Kcnj16, Inward rectifier potassium channel 16, Rattus norvegicus

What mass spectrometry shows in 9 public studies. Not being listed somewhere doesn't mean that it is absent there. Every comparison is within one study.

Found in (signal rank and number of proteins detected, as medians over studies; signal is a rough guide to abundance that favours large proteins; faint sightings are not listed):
- spinal dorsal horn — #990 of 1700 (1 study)
- glomerulus — #2700 of 6200 (1 study)
- kidney tubules — #2600 of 5900 (1 study)
- spinal cord — #2800 of 5500 (2 studies, 1800 to 3800)
- lateral septum — #2400 of 3800 (1 study)
- cerebellum molecular layer — #3300 of 5100 (1 study)
- kidney — #4600 of 7600 (2 studies, 4400 to 4800)

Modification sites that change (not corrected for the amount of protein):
- S363 phosphorylation (P52191): kidney of Wistar rats | cyclosporine A (3 weeks) vs saline vehicle | 1.6× lower (n=4)
- S363 phosphorylation (P52191): kidney of Wistar rats | tacrolimus vs DMSO/PEG vehicle | 1.8× lower (n=5)